Title: Phf14 (PHD finger protein 14) in Rattus norvegicus

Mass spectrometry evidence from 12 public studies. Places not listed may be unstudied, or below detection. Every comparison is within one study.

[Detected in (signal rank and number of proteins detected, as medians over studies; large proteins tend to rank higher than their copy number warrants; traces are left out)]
INS-1 cells  rank 1200 of 5000 (1 study)
heart primordium  rank 3200 of 7200 (1 study)
atrial cardiomyocytes  rank 2800 of 4400 (1 study)
primitive heart tube  rank 3900 of 7100 (1 study)
glomerulus  rank 3700 of 6200 (1 study)
neurointermediate lobe of pituitary  rank 4200 of 7800 (1 study)
bone marrow mesenchymal stromal cells  rank 4600 of 7300 (1 study)
hippocampus  rank 4800 of 7300 (2 studies, 3900 to 5800)

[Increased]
membrane-enriched fraction of rat L6 myoblast cell line differentiated into myotubes | 3 days of differentiation vs undifferentiated myoblasts | 1.3x (n=3)
membrane-enriched fraction of rat L6 myoblast cell line differentiated into myotubes | 7-day myotubes vs undifferentiated myoblasts | 1.4x (n=3)

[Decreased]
rat INS-1E insulinoma cells | thapsigargin 200 nM (24 h) vs untreated | 1.3x (n=2)

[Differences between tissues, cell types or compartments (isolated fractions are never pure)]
Rattus norvegicus INS-1E cells | nucleus vs total lysate | 6.3x higher (n=3)

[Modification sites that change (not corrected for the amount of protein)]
S244 phosphorylation (Q6TXI8): differentiated rat L6 myotubes | hyperosmotic stress vs untreated | 2.7x lower (n=3)
S497 phosphorylation (Q6TXI8): differentiated rat L6 myotubes | hyperosmotic stress vs untreated | 1.6x lower (n=3)
S505 phosphorylation (Q6TXI8): differentiated rat L6 myotubes | hyperosmotic stress vs untreated | 1.7x lower (n=3)
S509 phosphorylation (Q6TXI8): differentiated rat L6 myotubes | hyperosmotic stress vs untreated | 2.6x lower (n=3)
T494 phosphorylation (Q6TXI8): differentiated rat L6 myotubes | hyperosmotic stress vs untreated | 1.6x lower (n=3)